Cricetulus griseus I79_003236 – DnaJ-like subfamily C member 13

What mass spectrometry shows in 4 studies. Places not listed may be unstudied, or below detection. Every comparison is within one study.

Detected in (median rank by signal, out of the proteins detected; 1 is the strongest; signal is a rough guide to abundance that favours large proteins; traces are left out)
- CHO-K1GS cells [rank 1000 of 4700 (1 study)]
- CHO-K1 cells [rank 1800 of 4400 (3 studies, 1100 to 2200)]

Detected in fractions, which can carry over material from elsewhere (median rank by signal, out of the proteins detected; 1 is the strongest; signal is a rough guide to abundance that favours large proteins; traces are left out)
- CHO cells, subcellular fractions pooled [rank 1200 of 4600 (1 study)]